Sus scrofa C1S Complement C1s subcomponent

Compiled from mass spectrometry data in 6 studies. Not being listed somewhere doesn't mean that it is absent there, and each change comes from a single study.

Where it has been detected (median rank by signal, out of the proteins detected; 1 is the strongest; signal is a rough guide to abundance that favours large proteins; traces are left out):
  blood plasma	#88 of 1000 (1 study)
  blood serum	#130 of 320 (1 study)
  lung upper lobe	#1700 of 2900 (1 study)
  lung lower lobe	#1900 of 3200 (1 study)

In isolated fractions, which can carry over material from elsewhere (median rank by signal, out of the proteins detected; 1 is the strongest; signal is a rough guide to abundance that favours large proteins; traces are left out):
  blood plasma, depleted of abundant proteins	#110 of 1100 (1 study)

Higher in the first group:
  6 months vs 0 months old, large-body Lijiang pigs, in longissimus dorsi muscle of large-body Lijiang pigs: 3× (n=3)
  Duchenne muscular dystrophy model (DMD exon 52 deletion) vs wild type, in skeletal muscle (tibialis cranialis) of 3.5-month-old pigs: 2.4× (n=3)

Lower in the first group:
  abdominal sepsis with early APRV vs sham laparotomy, in blood plasma of female Yorkshire pigs depleted of abundant proteins, 36 h into the experiment: 2.7× (n=4)